## Drosophila melanogaster Miro – Mitochondrial Rho GTPase

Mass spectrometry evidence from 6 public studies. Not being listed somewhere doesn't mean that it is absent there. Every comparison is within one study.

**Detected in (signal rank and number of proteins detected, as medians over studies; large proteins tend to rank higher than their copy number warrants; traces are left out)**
- testis — rank 1800 of 5700 (1 study)
- head — rank 2200 of 5300 (3 studies, 1100 to 2700)
- prepupa — rank 3600 of 6900 (1 study)
- larva — rank 3100 of 5000 (1 study)

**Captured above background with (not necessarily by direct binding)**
- Zuc IP vs OreR control IP — immunoprecipitates from DTME-crosslinked ovaries of Drosophila melanogaster — quantified only in Zuc IP (n=3)